# Ribulose-phosphate 3-epimerase (ZEAMMB73_Zm00001d021050), Zea mays

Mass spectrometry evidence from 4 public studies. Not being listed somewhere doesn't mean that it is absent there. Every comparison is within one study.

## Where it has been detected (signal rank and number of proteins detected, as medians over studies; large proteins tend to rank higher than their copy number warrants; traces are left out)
root | #220 of 1600 (2 studies, 110 to 320)
root (Zea mays with Herbaspirillum seropedicae) | #280 of 1000 (1 study)
leaf | #820 of 1700 (1 study)